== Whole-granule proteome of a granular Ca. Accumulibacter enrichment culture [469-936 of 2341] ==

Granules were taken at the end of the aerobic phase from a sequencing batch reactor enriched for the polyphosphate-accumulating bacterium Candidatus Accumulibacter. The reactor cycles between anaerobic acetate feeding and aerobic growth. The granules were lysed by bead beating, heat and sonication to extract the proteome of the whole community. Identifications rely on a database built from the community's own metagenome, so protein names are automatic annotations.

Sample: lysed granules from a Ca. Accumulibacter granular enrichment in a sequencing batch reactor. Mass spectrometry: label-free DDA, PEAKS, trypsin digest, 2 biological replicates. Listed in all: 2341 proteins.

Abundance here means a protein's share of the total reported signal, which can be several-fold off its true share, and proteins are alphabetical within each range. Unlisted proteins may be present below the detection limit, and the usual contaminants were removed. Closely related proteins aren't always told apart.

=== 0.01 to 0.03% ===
BvO1_Prokka_00299 hypothetical protein
BvO1_Prokka_01395 Colicin I receptor
BvO1_Prokka_02093 Pyruvate phosphate dikinase
BvO1_Prokka_04126 hypothetical protein
BvO1_Prokka_05209 UDP-glucose 4-epimerase
BvO1_Prokka_06147 Ammonia monooxygenase gamma subunit
BvO1_Prokka_06628 Extracellular protease
BvO1_Prokka_07051 3-oxoacyl-[acyl-carrier-protein] reductase FabG
BvO1_Prokka_07686 Metalloprotease PmbA
BvO1_Prokka_07702 Diaminopimelate decarboxylase
BvO1_Prokka_07716 Glutathione S-transferase 2
BvO1_Prokka_07717 Dihydrolipoyl dehydrogenase
BvO1_Prokka_100022 hypothetical protein
BvO1_Prokka_100924 ~~~btuB~~~Vitamin B12 transporter BtuB
BvO1_Prokka_103885 putative deacetylase
BvO1_Prokka_103924 Long-chain-fatty-acid--CoA ligase
BvO1_Prokka_106691 Outer membrane porin protein 32
BvO1_Prokka_107155 Starch-binding protein SusD
BvO1_Prokka_109141 Arginine--tRNA ligase
BvO1_Prokka_109174 Outer membrane protein TolC
BvO1_Prokka_109176 Protein-L-isoaspartate O-methyltransferase
BvO1_Prokka_109194 hypothetical protein
BvO1_Prokka_109201 Carboxy-terminal-processing protease
BvO1_Prokka_109262 Fumarate reductase iron-sulfur subunit
BvO1_Prokka_109263 Fumarate reductase flavoprotein subunit
BvO1_Prokka_11232 Porin
BvO1_Prokka_112720 hypothetical protein
BvO1_Prokka_112721 Protein oar
BvO1_Prokka_113566 Cold shock protein
BvO1_Prokka_11387 Formyltetrahydrofolate deformylase
BvO1_Prokka_11409 PPi-type phosphoenolpyruvate carboxykinase
BvO1_Prokka_117699 ATP phosphoribosyltransferase
BvO1_Prokka_117704 1-(5-phosphoribosyl)-5-[(5-phosphoribosylamino)methylideneamino] imidazole-4-carboxamide isomerase
BvO1_Prokka_117708 putative HIT-like protein aq_141
BvO1_Prokka_11789 hypothetical protein
BvO1_Prokka_11815 hypothetical protein
BvO1_Prokka_11817 hypothetical protein
BvO1_Prokka_11819 hypothetical protein
BvO1_Prokka_11820 hypothetical protein
BvO1_Prokka_11821 hypothetical protein
BvO1_Prokka_11824 hypothetical protein
BvO1_Prokka_11828 hypothetical protein
BvO1_Prokka_118508 putative zinc protease y4wA
BvO1_Prokka_11944 hypothetical protein
BvO1_Prokka_11989 Long-chain-fatty-acid--CoA ligase FadD13
BvO1_Prokka_120548 hypothetical protein
BvO1_Prokka_120551 hypothetical protein
BvO1_Prokka_120558 Cytochrome c oxidase subunit 1
BvO1_Prokka_12103 hypothetical protein
BvO1_Prokka_12111 hypothetical protein
BvO1_Prokka_12121 hypothetical protein
BvO1_Prokka_12124 Small-conductance mechanosensitive channel
BvO1_Prokka_12125 Serine--pyruvate aminotransferase
BvO1_Prokka_12166 Acyl-coenzyme A dehydrogenase
BvO1_Prokka_122199 Protein oar
BvO1_Prokka_122879 2.1.1.222~~~ubiG~~~Ubiquinone biosynthesis O-methyltransferase
BvO1_Prokka_12469 UDP-N-acetylmuramoyl-L-alanyl-D-glutamate--2 6-diaminopimelate ligase
BvO1_Prokka_125534 hypothetical protein
BvO1_Prokka_125541 50S ribosomal protein L31
BvO1_Prokka_125545 Putative pterin-4-alpha-carbinolamine dehydratase
BvO1_Prokka_125559 30S ribosomal protein S15
BvO1_Prokka_125586 Hydroperoxy fatty acid reductase gpx1
BvO1_Prokka_125613 Inosine-5'-monophosphate dehydrogenase
BvO1_Prokka_126687 Polyphosphate:ADP/GDP phosphotransferase
BvO1_Prokka_126693 Inorganic pyrophosphatase
BvO1_Prokka_126697 Thioredoxin reductase
BvO1_Prokka_129275 Aliphatic amidase expression-regulating protein
BvO1_Prokka_130261 Cytochrome c-551
BvO1_Prokka_13055 Tellurium resistance protein TerE
BvO1_Prokka_13078 Malate synthase
BvO1_Prokka_13079 Isocitrate lyase
BvO1_Prokka_13960 Protein oar
BvO1_Prokka_15119 Glutamate-pyruvate aminotransferase AlaC
BvO1_Prokka_15482 21 kDa hemolysin
BvO1_Prokka_15484 putative symporter
BvO1_Prokka_15496 NADH-ubiquinone oxidoreductase 40 kDa subunit mitochondrial
BvO1_Prokka_15506 Acetolactate synthase isozyme 1 small subunit
BvO1_Prokka_15510 Cytochrome c4
BvO1_Prokka_15539 putative MscS family protein.1
BvO1_Prokka_16263 putative parvulin-type peptidyl-prolyl cis-trans isomerase
BvO1_Prokka_16303 Septum site-determining protein MinD
BvO1_Prokka_16320 Glutaredoxin 4
BvO1_Prokka_16335 Octaprenyl diphosphate synthase
BvO1_Prokka_16345 Tryptophan synthase beta chain 2
BvO1_Prokka_16361 Tryptophan synthase beta chain
BvO1_Prokka_16370 3-isopropylmalate dehydratase large subunit
BvO1_Prokka_16639 hypothetical protein
BvO1_Prokka_17644 Membrane-bound lytic murein transglycosylase B
BvO1_Prokka_17660 Peptidyl-prolyl cis-trans isomerase D
BvO1_Prokka_18089 Poly(3-hydroxyalkanoate) polymerase subunit PhaC
BvO1_Prokka_18309 hypothetical protein
BvO1_Prokka_18316 Cation/acetate symporter ActP
BvO1_Prokka_18972 Phosphoserine aminotransferase
BvO1_Prokka_20540 Protein hcp1
BvO1_Prokka_20620 Protein translocase subunit SecY
BvO1_Prokka_21992 TonB-dependent receptor SusC
BvO1_Prokka_21997 hypothetical protein
BvO1_Prokka_22253 Glutamate/aspartate import solute-binding protein
BvO1_Prokka_22374 Outer membrane porin F
BvO1_Prokka_22375 Outer membrane porin F
BvO1_Prokka_22393 Bifunctional polymyxin resistance protein ArnA
BvO1_Prokka_22419 Putative NADH dehydrogenase/NAD(P)H nitroreductase
BvO1_Prokka_22562 hypothetical protein
BvO1_Prokka_23043 Protein QmcA
BvO1_Prokka_23053 Glutarate-semialdehyde dehydrogenase
BvO1_Prokka_23778 Propionate--CoA ligase
BvO1_Prokka_23830 hypothetical protein
BvO1_Prokka_25056 hypothetical protein
BvO1_Prokka_27503 Protein SphX
BvO1_Prokka_28349 Cobalamin biosynthesis bifunctional protein CbiET
BvO1_Prokka_28350 Cobalt-precorrin-2 C(20)-methyltransferase
BvO1_Prokka_28353 Cobalt-factor III methyltransferase
BvO1_Prokka_30639 Outer membrane protein P1
BvO1_Prokka_32620 hypothetical protein
BvO1_Prokka_33081 Pyruvate phosphate dikinase
BvO1_Prokka_33547 hypothetical protein
BvO1_Prokka_33548 hypothetical protein
BvO1_Prokka_33558 Fumarate reductase iron-sulfur subunit
BvO1_Prokka_34340 Fimbrial protein
BvO1_Prokka_34674 ~~~btuB~~~Vitamin B12 transporter BtuB
BvO1_Prokka_35266 hypothetical protein
BvO1_Prokka_35284 Metacaspase-1
BvO1_Prokka_35298 hypothetical protein
BvO1_Prokka_35313 30S ribosomal protein S9
BvO1_Prokka_35351 Dihydrolipoyllysine-residue acetyltransferase component of pyruvate dehydrogenase complex
BvO1_Prokka_35366 hypothetical protein
BvO1_Prokka_35540 Major cold shock protein CspA
BvO1_Prokka_36038 Isoleucine--tRNA ligase
BvO1_Prokka_36042 Cbb3-type cytochrome c oxidase subunit CcoN1
BvO1_Prokka_36045 Cbb3-type cytochrome c oxidase subunit CcoP
BvO1_Prokka_36055 Adenylosuccinate lyase
BvO1_Prokka_36067 Beta-methylmalyl-CoA dehydratase
BvO1_Prokka_36069 2-methylfumaryl-CoA isomerase
BvO1_Prokka_36070 Mesaconyl-C(4)-CoA hydratase
BvO1_Prokka_36082 hypothetical protein
BvO1_Prokka_36978 N-ethylmaleimide reductase
BvO1_Prokka_36981 hypothetical protein
BvO1_Prokka_37118 Capsule polysaccharide export protein BexD
BvO1_Prokka_40457 2-oxoacid:ferredoxin oxidoreductase subunit beta
BvO1_Prokka_42804 2-hydroxy-3-oxopropionate reductase
BvO1_Prokka_43391 Protein NirF
BvO1_Prokka_43396 Enoyl-[acyl-carrier-protein] reductase
BvO1_Prokka_43414 Acetate kinase
BvO1_Prokka_43424 Multidrug export protein AcrE
BvO1_Prokka_43425 Ribonuclease E
BvO1_Prokka_43429 Na(+)/H(+) antiporter NhaA
BvO1_Prokka_43921 Calcium-dependent protease
BvO1_Prokka_44055 Elongation factor Tu
BvO1_Prokka_44650 hypothetical protein
BvO1_Prokka_45171 Periplasmic oligopeptide-binding protein
BvO1_Prokka_45313 Flagellar protein FliL
BvO1_Prokka_45351 Flagellar assembly factor FliW
BvO1_Prokka_45954 hypothetical protein
BvO1_Prokka_46356 Glutamate-1-semialdehyde 2 1-aminomutase
BvO1_Prokka_46375 Twitching mobility protein
BvO1_Prokka_46376 Twitching mobility protein
BvO1_Prokka_46395 Phosphoenolpyruvate carboxylase
BvO1_Prokka_46653 hypothetical protein
BvO1_Prokka_47240 Adenylate kinase
BvO1_Prokka_47298 Transketolase 1
BvO1_Prokka_47299 Phosphoribulokinase chromosomal
BvO1_Prokka_47339 1 4-alpha-glucan branching enzyme GlgB
BvO1_Prokka_50668 hypothetical protein
BvO1_Prokka_50753 N N'-diacetyllegionaminic acid synthase
BvO1_Prokka_50975 Cell shape-determining protein MreB
BvO1_Prokka_51768 RNA-binding protein Hfq
BvO1_Prokka_51770 Protein HflK
BvO1_Prokka_51771 Protein HflC
BvO1_Prokka_51777 DNA gyrase subunit A
BvO1_Prokka_51799 Methionine aminopeptidase
BvO1_Prokka_51801 Elongation factor Ts
BvO1_Prokka_53855 hypothetical protein
BvO1_Prokka_54465 Glutamyl-tRNA(Gln) amidotransferase subunit A
BvO1_Prokka_54466 Aspartyl/glutamyl-tRNA(Asn/Gln) amidotransferase subunit B
BvO1_Prokka_54470 Protein ElaB
BvO1_Prokka_54497 hypothetical protein
BvO1_Prokka_54505 hypothetical protein
BvO1_Prokka_54506 hypothetical protein
BvO1_Prokka_54573 Translation initiation factor IF-2
BvO1_Prokka_54738 Leu/Ile/Val-binding protein
BvO1_Prokka_56700 TonB-dependent receptor SusC
BvO1_Prokka_57409 3-hydroxypropionyl-coenzyme A dehydratase
BvO1_Prokka_57410 Methylcrotonoyl-CoA carboxylase beta chain mitochondrial
BvO1_Prokka_57414 Carbonic anhydrase 2
BvO1_Prokka_60485 Trans-acting regulatory protein HvrA
BvO1_Prokka_61172 Enolase
BvO1_Prokka_63126 Vitamin B12-dependent ribonucleoside-diphosphate reductase
BvO1_Prokka_64167 Putative pit accessory protein
BvO1_Prokka_64179 Glycogen operon protein GlgX
BvO1_Prokka_64182 Glucokinase
BvO1_Prokka_64207 hypothetical protein
BvO1_Prokka_64212 CBS domain-containing protein YhcV
BvO1_Prokka_66253 hypothetical protein
BvO1_Prokka_67167 GTP cyclohydrolase FolE2 2
BvO1_Prokka_67171 30S ribosomal protein S16
BvO1_Prokka_67175 2-isopropylmalate synthase
BvO1_Prokka_67178 Acetolactate synthase isozyme 3 small subunit
BvO1_Prokka_67197 Putative 4-hydroxy-4-methyl-2-oxoglutarate aldolase
BvO1_Prokka_67225 Carbamoyl-phosphate synthase small chain
BvO1_Prokka_67226 Carbamoyl-phosphate synthase large chain
BvO1_Prokka_67227 Transcription elongation factor GreA
BvO1_Prokka_68390 hypothetical protein
BvO1_Prokka_68615 Elongation factor Tu
BvO1_Prokka_68635 hypothetical protein
BvO1_Prokka_68636 hypothetical protein
BvO1_Prokka_71565 hypothetical protein
BvO1_Prokka_71697 Glyceraldehyde-3-phosphate dehydrogenase
BvO1_Prokka_71776 hypothetical protein
BvO1_Prokka_71787 Glutamine--tRNA ligase
BvO1_Prokka_71790 Methionine synthase
BvO1_Prokka_71801 putative oxidoreductase YoaE
BvO1_Prokka_71819 ATP synthase epsilon chain
BvO1_Prokka_71824 ATP synthase subunit b
BvO1_Prokka_71826 ATP synthase subunit a
BvO1_Prokka_71838 Membrane protein insertase YidC
BvO1_Prokka_72089 hypothetical protein
BvO1_Prokka_72147 hypothetical protein
BvO1_Prokka_73059 hypothetical protein
BvO1_Prokka_75861 Cold shock protein 2
BvO1_Prokka_77462 hypothetical protein
BvO1_Prokka_78360 hypothetical protein
BvO1_Prokka_78361 hypothetical protein
BvO1_Prokka_78381 Chaperone protein DnaJ 2
BvO1_Prokka_78387 Peptidyl-prolyl cis-trans isomerase B
BvO1_Prokka_80623 Cytoskeleton protein RodZ
BvO1_Prokka_81866 hypothetical protein
BvO1_Prokka_82788 Phosphoglucomutase
BvO1_Prokka_82851 Major cold shock protein CspA
BvO1_Prokka_86287 hypothetical protein
BvO1_Prokka_88018 L-cystine-binding protein FliY
BvO1_Prokka_92422 Succinate--CoA ligase
BvO1_Prokka_96894 60 kDa chaperonin
BvO1_Prokka_99452 Uroporphyrinogen decarboxylase
BvO1_Prokka_99754 hypothetical protein
BvO1_Prokka_99758 Putative lipoprotein
BvO2_Prokka_06809 Crotonyl-CoA carboxylase/reductase
BvO2_Prokka_103051 Protein hcp1
BvO2_Prokka_106900 26 kDa periplasmic immunogenic protein
BvO2_Prokka_112131 Propionate--CoA ligase
BvO2_Prokka_23172 Pesticin receptor
BvO2_Prokka_27129 hypothetical protein
BvO2_Prokka_27914 Protein oar
BvO2_Prokka_65441 putative WD repeat-containing protein
BvO2_Prokka_70784 30S ribosomal protein S10
BvO2_Prokka_98357 Protein hcp1
BvO3_Prokka_04933 ATP synthase subunit beta
BvO3_Prokka_141025 Glutamate/glutamine/aspartate/asparagine-binding protein BztA
BvO3_Prokka_155445 putative WD repeat-containing protein
BvO3_Prokka_18571 DNA-binding protein HU-beta
BvO3_Prokka_48859 hypothetical protein
BvO3_Prokka_87695 hypothetical protein
BvO4_Prokka_104102 Carboxybiotin decarboxylase
BvO4_Prokka_111990 Putative lipoprotein LppC
BvO4_Prokka_27317 Elongation factor Tu
BvO4_Prokka_48796 hypothetical protein
BvO4_Prokka_74661 Leucine- isoleucine- valine- threonine- and alanine-binding protein
BvO4_Prokka_82633 hypothetical protein

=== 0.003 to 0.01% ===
BvO1_Prokka_03382 hypothetical protein
BvO1_Prokka_03402 Succinate dehydrogenase cytochrome b556 subunit
BvO1_Prokka_03405 L-malyl-CoA/beta-methylmalyl-CoA lyase
BvO1_Prokka_03812 hypothetical protein
BvO1_Prokka_04119 hypothetical protein
BvO1_Prokka_04120 hypothetical protein
BvO1_Prokka_04804 Glucose-1-phosphate adenylyltransferase
BvO1_Prokka_06139 NADH-dependent phenylglyoxylate dehydrogenase subunit epsilon
BvO1_Prokka_07463 Biodegradative arginine decarboxylase
BvO1_Prokka_07482 Phosphopantetheine adenylyltransferase
BvO1_Prokka_07676 Cell division protein FtsA
BvO1_Prokka_07677 Cell division protein FtsZ
BvO1_Prokka_07704 Porin B
BvO1_Prokka_07713 hypothetical protein
BvO1_Prokka_07767 L-methionine gamma-lyase
BvO1_Prokka_103887 Outer membrane protein assembly factor BamC
BvO1_Prokka_103889 hypothetical protein
BvO1_Prokka_103894 Putative universal stress protein
BvO1_Prokka_103906 50S ribosomal protein L20
BvO1_Prokka_105117 Inner membrane symporter YicJ
BvO1_Prokka_105123 HTH-type transcriptional repressor CarH
BvO1_Prokka_109152 hypothetical protein
BvO1_Prokka_109164 Putative GTPase
BvO1_Prokka_109317 Transcription termination/antitermination protein NusG
BvO1_Prokka_109693 Glutamate/aspartate import solute-binding protein
BvO1_Prokka_112722 hypothetical protein
BvO1_Prokka_11395 putative lipoprotein YiaD
BvO1_Prokka_11400 Glycine--tRNA ligase alpha subunit
BvO1_Prokka_11417 hypothetical protein
BvO1_Prokka_11538 Aconitate hydratase B
BvO1_Prokka_11539 Serine hydroxymethyltransferase
BvO1_Prokka_117703 Imidazole glycerol phosphate synthase subunit HisH
BvO1_Prokka_118504 Potassium binding protein Kbp
BvO1_Prokka_118509 hypothetical protein
BvO1_Prokka_11856 hypothetical protein
BvO1_Prokka_11949 Nitrite reductase
BvO1_Prokka_11952 Glycogen operon protein GlgX
BvO1_Prokka_12019 hypothetical protein
BvO1_Prokka_12050 UTP--glucose-1-phosphate uridylyltransferase
BvO1_Prokka_12145 Inositol-1-monophosphatase
BvO1_Prokka_122576 putative lipoprotein YufN
BvO1_Prokka_122868 hypothetical protein
BvO1_Prokka_122884 UDP-2-acetamido-2-deoxy-3-oxo-D-glucuronate aminotransferase
BvO1_Prokka_123195 Tellurium resistance protein TerD
BvO1_Prokka_125569 Sulfite reductase [ferredoxin] 1
BvO1_Prokka_125573 Sulfate adenylyltransferase subunit 1
BvO1_Prokka_125602 Aspartate ammonia-lyase
BvO1_Prokka_125605 putative electron transport protein YkgF
BvO1_Prokka_125614 GMP synthase [glutamine-hydrolyzing]
BvO1_Prokka_125844 Vitamin B12 transporter BtuB
BvO1_Prokka_126679 Ankyrin-2
BvO1_Prokka_126707 hypothetical protein
BvO1_Prokka_126760 Acetoacetyl-coenzyme A synthetase
BvO1_Prokka_126761 Putative esterase
BvO1_Prokka_126899 putative monoacyl phosphatidylinositol tetramannoside-binding protein LpqW
BvO1_Prokka_128270 Vitamin B12 transporter BtuB
BvO1_Prokka_128512 (R)-specific enoyl-CoA hydratase
BvO1_Prokka_129956 Outer membrane porin F
BvO1_Prokka_13056 Putative amino-acid ABC transporter-binding protein YhdW
BvO1_Prokka_130851 hypothetical protein
BvO1_Prokka_15121 Homoserine dehydrogenase
BvO1_Prokka_15208 hypothetical protein
BvO1_Prokka_15481 Phosphoheptose isomerase
BvO1_Prokka_15540 Metalloprotease TldD
BvO1_Prokka_15569 Biotin carboxyl carrier protein of acetyl-CoA carboxylase
BvO1_Prokka_15570 Biotin carboxylase
BvO1_Prokka_15978 7 8-dihydropterin-6-methyl-4-(beta-D-ribofuranosyl)-aminobenzene-5'-phosphate synthase
BvO1_Prokka_16289 Oligopeptidase A
BvO1_Prokka_16359 Acetyl-coenzyme A carboxylase carboxyl transferase subunit beta
BvO1_Prokka_16365 hypothetical protein
BvO1_Prokka_16367 3-isopropylmalate dehydrogenase
BvO1_Prokka_18301 hypothetical protein
BvO1_Prokka_18310 putative NTE family protein YlbK
BvO1_Prokka_20617 30S ribosomal protein S13
BvO1_Prokka_20622 50S ribosomal protein L30
BvO1_Prokka_20631 30S ribosomal protein S17
BvO1_Prokka_21719 Elongation factor Tu
BvO1_Prokka_21998 hypothetical protein
BvO1_Prokka_22417 Protein YceI
BvO1_Prokka_22418 CDGSH iron-sulfur domain-containing protein 3 mitochondrial
BvO1_Prokka_23040 hypothetical protein
BvO1_Prokka_25493 Orotidine 5'-phosphate decarboxylase
BvO1_Prokka_25939 Malate dehydrogenase
BvO1_Prokka_25984 hypothetical protein
BvO1_Prokka_27144 Cysteine synthase
BvO1_Prokka_28342 Corrinoid adenosyltransferase
BvO1_Prokka_28343 Hydrogenobyrinate a c-diamide synthase
BvO1_Prokka_30776 Extracellular metalloproteinase mep
BvO1_Prokka_33105 Dihydrolipoyl dehydrogenase
BvO1_Prokka_33573 Lipoprotein NlpD/LppB
BvO1_Prokka_34263 S-adenosylmethionine synthase
BvO1_Prokka_34708 Fructose-bisphosphate aldolase class 2
BvO1_Prokka_34720 hypothetical protein
BvO1_Prokka_36030 hypothetical protein
BvO1_Prokka_36058 Protein translocase subunit SecF
BvO1_Prokka_36109 hypothetical protein
BvO1_Prokka_36272 Major capsid protein
BvO1_Prokka_36918 Serine hydroxymethyltransferase
BvO1_Prokka_36977 hypothetical protein
BvO1_Prokka_36980 hypothetical protein
BvO1_Prokka_39867 hypothetical protein
BvO1_Prokka_40454 Sulfurtransferase
BvO1_Prokka_40462 3-methyl-2-oxobutanoate hydroxymethyltransferase
BvO1_Prokka_40465 hypothetical protein
BvO1_Prokka_41149 FKBP-type peptidyl-prolyl cis-trans isomerase FkpA
BvO1_Prokka_41504 hypothetical protein
BvO1_Prokka_43413 hypothetical protein
BvO1_Prokka_43416 Universal stress protein
BvO1_Prokka_43435 3-oxoacyl-[acyl-carrier-protein] synthase 3
BvO1_Prokka_43436 Malonyl CoA-acyl carrier protein transacylase
BvO1_Prokka_43455 Elongation factor P
BvO1_Prokka_46316 Putrescine-binding periplasmic protein
BvO1_Prokka_46329 2 5-dichloro-2 5-cyclohexadiene-1 4-diol dehydrogenase LinX
BvO1_Prokka_46369 Aspartate carbamoyltransferase
BvO1_Prokka_46370 Dihydroorotase-like protein
BvO1_Prokka_46382 High-affinity branched-chain amino acid transport ATP-binding protein LivF
BvO1_Prokka_46418 putative isochorismatase family protein
BvO1_Prokka_46426 Chaperone protein ClpB
BvO1_Prokka_46442 C4-dicarboxylate TRAP transporter large permease protein DctM
BvO1_Prokka_46658 Phospho-2-dehydro-3-deoxyheptonate aldolase Phe-sensitive
BvO1_Prokka_47272 Cell division coordinator CpoB
BvO1_Prokka_47317 Glycolate oxidase subunit GlcD
BvO1_Prokka_47321 Bacterioferritin
BvO1_Prokka_47566 hypothetical protein
BvO1_Prokka_47592 Fimbrial protein
BvO1_Prokka_48719 hypothetical protein
BvO1_Prokka_50235 Putative UDP-glucose 4-epimerase
BvO1_Prokka_50752 GDP/UDP-N N'-diacetylbacillosamine 2-epimerase (hydrolyzing)
BvO1_Prokka_50756 dTDP-glucose 4 6-dehydratase
BvO1_Prokka_51779 Histidinol-phosphate aminotransferase 1
BvO1_Prokka_51802 Uridylate kinase
BvO1_Prokka_51809 Chaperone protein Skp
BvO1_Prokka_51811 3-hydroxyacyl-[acyl-carrier-protein] dehydratase FabZ
BvO1_Prokka_52528 hypothetical protein
BvO1_Prokka_54476 Homoserine O-succinyltransferase
BvO1_Prokka_54483 Protein CreA
BvO1_Prokka_56577 Outer membrane protein A
BvO1_Prokka_57389 Nitrogen regulatory protein
BvO1_Prokka_57390 Ribosome hibernation promoting factor
BvO1_Prokka_58306 Pesticin receptor
BvO1_Prokka_61246 hypothetical protein
BvO1_Prokka_62067 hypothetical protein
BvO1_Prokka_64169 Putative pit accessory protein
BvO1_Prokka_64173 4.2.99.-~~~vgb~~~Virginiamycin B lyase
BvO1_Prokka_64186 Quinolinate synthase A
BvO1_Prokka_64194 hypothetical protein
BvO1_Prokka_64217 Bifunctional protein GlmU
BvO1_Prokka_64348 Pesticin receptor
BvO1_Prokka_66255 hypothetical protein
BvO1_Prokka_66363 hypothetical protein
BvO1_Prokka_67189 Valine--tRNA ligase
BvO1_Prokka_68241 hypothetical protein
BvO1_Prokka_68592 hypothetical protein
BvO1_Prokka_68595 hypothetical protein
BvO1_Prokka_68626 hypothetical protein
BvO1_Prokka_68761 Outer membrane porin F
BvO1_Prokka_69300 Cold shock-like protein CspA
BvO1_Prokka_70304 hypothetical protein
BvO1_Prokka_71833 Alkyl hydroperoxide reductase subunit F
BvO1_Prokka_76174 Protein hcp1
BvO1_Prokka_77461 hypothetical protein
BvO1_Prokka_77475 hypothetical protein
BvO1_Prokka_77497 Intermembrane phospholipid transport system binding protein MlaD
BvO1_Prokka_77511 Zinc-type alcohol dehydrogenase-like protein.06c
BvO1_Prokka_77512 hypothetical protein
BvO1_Prokka_77529 hypothetical protein
BvO1_Prokka_77846 DNA-binding protein HU-beta
BvO1_Prokka_78182 Protein oar
BvO1_Prokka_78183 hypothetical protein
BvO1_Prokka_78355 hypothetical protein
BvO1_Prokka_78373 hypothetical protein
BvO1_Prokka_78379 Protein GrpE
BvO1_Prokka_78386 Peptidyl-prolyl cis-trans isomerase cyp18
BvO1_Prokka_78398 Glutaryl-CoA dehydrogenase mitochondrial
BvO1_Prokka_78638 hypothetical protein
BvO1_Prokka_80593 hypothetical protein
BvO1_Prokka_80620 hypothetical protein
BvO1_Prokka_81631 3-dehydroquinate synthase
BvO1_Prokka_83199 hypothetical protein
BvO1_Prokka_84317 Glutamate dehydrogenase
BvO1_Prokka_86286 hypothetical protein
BvO1_Prokka_86295 Intermembrane transport protein PqiB
BvO1_Prokka_86305 Catalase-related peroxidase
BvO1_Prokka_89418 Alkyl hydroperoxide reductase C
BvO1_Prokka_90862 Protein oar
BvO1_Prokka_91971 hypothetical protein
BvO1_Prokka_92106 Putative pyruvate-flavodoxin oxidoreductase
BvO1_Prokka_93252 NADPH-dependent 7-cyano-7-deazaguanine reductase
BvO1_Prokka_93254 Cell division protein ZipA
BvO1_Prokka_93276 NADH dehydrogenase [ubiquinone] flavoprotein 2 mitochondrial
BvO1_Prokka_93279 NADH-quinone oxidoreductase subunit H
BvO1_Prokka_93670 Vitamin B12 transporter BtuB
BvO1_Prokka_94676 Fimbrial protein P9-2
BvO1_Prokka_98152 Pyrophosphate--fructose 6-phosphate 1-phosphotransferase
BvO1_Prokka_98374 Electron transfer flavoprotein subunit beta
BvO1_Prokka_98378 Putative peroxiredoxin bcp
BvO1_Prokka_99681 Thioredoxin
BvO1_Prokka_99753 Neutral ceramidase
BvO2_Prokka_09014 Small heat shock protein C2
BvO2_Prokka_112143 hypothetical protein
BvO2_Prokka_27362 TonB-dependent receptor SusC
BvO2_Prokka_31598 Serine-aspartate repeat-containing protein D
BvO2_Prokka_31987 hypothetical protein
BvO2_Prokka_44885 hypothetical protein
BvO2_Prokka_57400 Outer membrane porin protein 32
BvO2_Prokka_71276 Major cold shock protein CspA
BvO2_Prokka_82583 Surface-layer 125 kDa protein
BvO2_Prokka_93907 Glutarate-semialdehyde dehydrogenase
BvO3_Prokka_97118 Outer membrane porin F
BvO4_Prokka_117316 ~~~ftsA~~~Cell division protein FtsA
BvO4_Prokka_152322 Outer membrane porin protein 32